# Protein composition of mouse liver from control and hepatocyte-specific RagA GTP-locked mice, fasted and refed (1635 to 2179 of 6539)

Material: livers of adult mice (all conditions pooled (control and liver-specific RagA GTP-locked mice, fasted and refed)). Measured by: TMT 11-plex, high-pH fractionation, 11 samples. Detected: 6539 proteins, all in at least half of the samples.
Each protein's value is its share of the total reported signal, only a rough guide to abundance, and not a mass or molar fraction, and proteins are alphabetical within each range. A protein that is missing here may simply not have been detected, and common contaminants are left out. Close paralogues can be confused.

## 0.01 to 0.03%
A1bg; Abca1; Abcb8; Abcf3; Acat3; Acbd3; Acot2; Add1; Adrm1; Afg3l1; Agk.
Ago2; Aimp2; Akap9; Akr1b7; Akr1c20; Akt2; Ambp; Amy2a5; Ankhd1; Anxa1; Anxa3.
Ap3m1; Aprt; Arf4; Arhgdib; Arhgef1; Arhgef12; Arpc1b; Asah1; Asgr2; Asrgl1; Atad1.
Atg5; Atg7; Atp1b3; Atp5mf; Atp5mk; Atp6v1c1; Atp6v1e1; Aup1; Azgp1; Bag6; Baiap2l1.
Baz1b; Bccip; Bco2; Bcs1l; Bin1; Bin2; Bltp3b; Brap; Btd; Btf3; Bub3.
Ca5a; Cab39; Capza1; Casp3; Casp6; Cbx1; Cbx3; Ccar2; Ccdc22; Ccdc6; Ccs.
Cd1d1; Cd36; Cdc37; Cdc5l; Cdh2; Cdo1; Cdv3; Cert1; Cfl2; Chkb; Cisd1.
Ckap4; Clasp2; Clic1; Clpp; Clptm1; Cmah; Cmtr1; Cnpy2; Coa7; Cog5; Cog7.
Col1a2; Colgalt1; Cops3; Cops5; Cops6; Coq6; Coq7; Cox7a2l; Cpne1; Cpped1; Cpsf1.
Cpsf6; Crkl; Csk; Csnk2a1; Csrp3; Ctbp1; Ctsc; Ctsz; Cul5; Cutc; Cyb5a.
Cyp3a44; Cyp4b1; Cyp4v2; Dap3; Dcps; Ddx17; Ddx23; Ddx42; Decr2; Dennd4c; Dennd5b.
Des; Dhcr24; Dhrs7b; Dhx36; Dis3l2; Dnajb12; Dnajc25; Dnajc7; Dop1b; Dpm1; Dpp7.
Dpp9; Dsc2; Dync1i2; Dynll2; Dysf; Ears2; Ece1; Ecsit; Efl1; Efr3a; Eif1a.
Eif2b3; Eif2b4; Eif2b5; Eif3g; Elovl5; Endog; Epb41l5; Epb42; Eps15l1; Erlin2; Esyt2.
Etnk2; Exoc2; Exoc4; Exoc5; Exoc7; Exoc8; Ezr; F5; Fads1; Fahd2a; Fam114a1.
Fam136a; Fam162a; Farp1; Farp2; Fcgr2b; Fermt3; Fkbp1a; Fkbp2; Flot1; Flot2; Fmo2.
Ftl1; Fxr1; Gaa; Galnt2; Gatad2a; Gbp1; Gbp3; Gcc2; Gch1; Gchfr; Gclm.
Gcsh; Get3; Gfer; Gigyf2; Gm2a; Gmppa; Gnas; Golga2; Golga3; Golga4; Golga5.
Gopc; Gorasp2; Gpcpd1; Gps1; Gpx4; Grb7; Gsta1; Gstm4; Gtf3c1; Gtpbp1; Gvin1.
H1-1; H2az2/H2az1; Hacd2; Hacd3; Hao2; Hcls1; Hdac1; Hdhd5; Herc4; Hint1; Hk1.
Hm13; Hmbs; Hmga1; Hnmt; Hpcal1; Hsd17b7; Hsd3b3/Hsd3b2; Htra2; Ifi35; Ifih1; Ifit1.
Igbp1; Ipo5; Ipo9; Iscu; Isg15; Itga5; Itih3; Itpa; Itpr1; Itprid2; Jak1.
Kank2; Khdrbs1; Kif1b; Klc4; Kpna1; Krt19; Lamp2; Larp4; Larp4b; Lars2; Ldhb.
Ldlr; Lmo7; Lnpep; Ltf; Lyn; Lypla2; Manba; Mapre1; Mark3; Mbl2; Mcat.
Mcts1; Metap2; Mfn1; Mipep; Mon2; Mpdz; Mprip; Mri1; Mrpl10; Mrpl11; Mrpl12.
Mrpl19; Mrpl37; Mrps26; Mrps27; Mrrf; Mtch1; Mtg2; Mtm1; Mtrex; Mvk; Mydgf.
Myg1; Myo1e; Naca; Nadsyn1; Naga; Nags; Nap1l1; Nap1l4; Nat10; Nat2; Ndrg1.
Ndufa11; Ndufaf2; Ndufaf4; Ndufb3; Ndufb4; Ndufb5; Ndufs4; Ndufs5; Nemf; Nfkb1; Ngly1.
Nhlrc2; Nif3l1; Nlrx1; Nop58; Npc2; Nt5c2; Nt5c3a; Nudt19; Nudt21; Nufip2; Numb.
Nup153; Nup155; Nup205; Nup214; Nxf1; Ociad1; Ogfr; Os9; Osbpl1a; Osbpl8; Oxr1.
Oxsm; Pak2; Parva; Pcbd1; Pcyox1; Pdap1; Pdcd6; Pdhx; Pdk1; Pdk2; Pds5a.
Pex5; Pgp; Pgrmc2; Phldb2; Phpt1; Pisd; Plcb3; Plekha7; Pml; Pnkp; Pnn.
Poldip2; Pon3; Ppip5k2; Ppox; Ppp1ca; Ppp1r21; Ppp2cb; Ppp4r3a; Ppp6r1; Preb; Prkag1.
Prkar1a; Prpf3; Prpf4; Prpf6; Prps1; Psmb10; Psmb6; Psmb7; Psmd8; Psme4; Ptma.
Ptpa; Ptpn23; Ptprd; Ptprf; Ptrh2; QNG1; Rab3gap2; Rab5c; Rac1/Rac3; Rae1; Ralb.
Raly; Ranbp1; Rapgef4; Raph1; Rbbp7; Rbm15; Rbm39; Rbm47; Rbp4; Rcc1; Rcc2.
Rdh10; Rdh16; Rer1; Rhot1; Ripk1; Rock2; Rpl18; Rpl21; Rpl22; Rpl27a; Rpl29.
Rpl30; Rpl31; Rpl35; Rpl37; Rplp1; Rps14; Rps21; Rras2; Rsl1d1; RTRAF; Rufy3.
Sar1a; Sars2; Sart1; Scarb2; Scrib; Sdf2l1; Sec16b; Sec61b; Sec62; Sel1l; Serpina6.
Serpinb9; Serpinf2; Serping1; Serpinh1; Setd3; Sf3a3; Sh3gl1; Siglec1; Skic2; Skp1; Slc25a21.
Slc25a23; Slc25a42; Slc25a45; Slc26a1; Slc27a4; Slco1a4; Slco2b1; Sltm; Smarcc2; Snrpa1; Snrpd2.
Snrpd3; Snw1; Snx1; Snx9; Son; Sorbs3; Spryd4; Sri; Srm; Srsf2; Ssr4.
Stab1; Stim1; Strn; Stt3b; Stxbp2; Sub1; Sugt1; Sult2a2; Supt6h; Supv3l1; Surf4.
Svil; Syap1; Taco1; Taf15; Tagln; Tbc1d9b; Tbca; Tbcb; Tbcel; Tcea1; Tex2.
Tfr2; Thbs1; Them4; Thop1; Timm13; Tiprl; Tjp3; Tm7sf2; Tm9sf3; Tmed10; Tmed2.
Tmlhe; Tmsb4x; Tor1aip2; Tpd52l2; Tpm1; Tpm3-rs7; Tra2b; Trappc11; Trip11; Trip12; Trmt10c.
Ttc36; Ttc39c; Tubb5; Tut7; Tymp; U2af2; U2surp; Uba5; Ube2k; Ube2m; Ube2n.
Ube2v1; Ube3a; Ubxn4; Uchl5; Uqcrq; Urod; Usp19; Vac14; Vav2; Vcpip1; Vps13a.
Vps13d; Vps26a; Vps29; Vps35l; Vps36; Vtn; Washc4; Wrnip1; Xrcc5; Xrn1; Ybx1.
Yes1; Ywhab; Ywhah; Zfr; Zfyve1; Zmpste24.